Peptidase, putative (Tc00.1047053507389.70) in Trypanosoma cruzi

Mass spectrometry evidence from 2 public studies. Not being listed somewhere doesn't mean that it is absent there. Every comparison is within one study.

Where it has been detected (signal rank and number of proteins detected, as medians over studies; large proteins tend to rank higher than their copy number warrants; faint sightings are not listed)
epimastigotes: #790 of 7500 (1 study)
amastigotes: #1300 of 4700 (1 study)
trypomastigotes: #1300 of 3400 (1 study)
cultured cells: #1200 of 1900 (1 study)